Title: Tryptophan catabolites in conditioned medium of human SUM159PT breast cancer cells overexpressing TDO2 versus empty vector

TDO2 (tryptophan 2,3-dioxygenase 2) catalyses the first step of the kynurenine pathway, opening the indole ring of tryptophan to give N-formylkynurenine, which is quickly converted to kynurenine. Kynurenine can activate the aryl hydrocarbon receptor. Triple-negative breast cancer SUM159PT cells stably overexpressing TDO2 were compared with empty-vector controls, and their spent culture media were profiled for tryptophan-derived metabolites.

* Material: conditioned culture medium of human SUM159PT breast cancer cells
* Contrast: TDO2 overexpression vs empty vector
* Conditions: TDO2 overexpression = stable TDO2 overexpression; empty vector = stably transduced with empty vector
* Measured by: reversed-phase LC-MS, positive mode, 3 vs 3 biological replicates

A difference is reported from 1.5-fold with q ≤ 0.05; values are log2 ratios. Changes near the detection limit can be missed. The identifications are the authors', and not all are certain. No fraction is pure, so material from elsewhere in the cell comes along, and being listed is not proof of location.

Of 15 compounds compared, 3 were higher and 5 lower in “TDO2 overexpression” than in “empty vector”.

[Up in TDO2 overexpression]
* Kynurenine: +2.4, 3/3 agree
* 5-Hydroxyindoleacetic acid: +2.2, 3/3 agree
* Indole-3-acetaldehyde: +0.7, 3/3 agree

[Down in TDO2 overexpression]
* 5-Oxohex-2-enedioic acid: -1.8, 3/3 agree
* Tryptophanamide: -1.6, 3/3 agree
* Indole-3-acetic acid: -1.4, 3/3 agree
* 6-Hydroxykynurenic acid: -1.1, 3/3 agree
* Tryptophan: -0.7, 3/3 agree

Kynurenine rises strongly in the medium while tryptophan falls, as expected when more tryptophan enters the kynurenine pathway. Some other tryptophan derivatives such as indole-3-acetic acid and tryptophanamide are lower, which fits tryptophan being diverted away from those routes. 5-Hydroxyindoleacetic acid, a serotonin-pathway product, is unexpectedly higher.